## Chlorocebus sabaeus UBE2G1 – Ubiquitin conjugating enzyme E2 G1

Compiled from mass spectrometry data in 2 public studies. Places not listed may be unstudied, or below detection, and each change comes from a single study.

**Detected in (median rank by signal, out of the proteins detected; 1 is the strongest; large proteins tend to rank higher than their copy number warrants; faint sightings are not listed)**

COS-7 cells: #3900 of 7900 (1 study)
Vero E6 cells: #3600 of 6100 (1 study)
Vero E6 cells (Chlorocebus sabaeus with Severe acute respiratory syndrome coronavirus 2): #3700 of 6100 (1 study)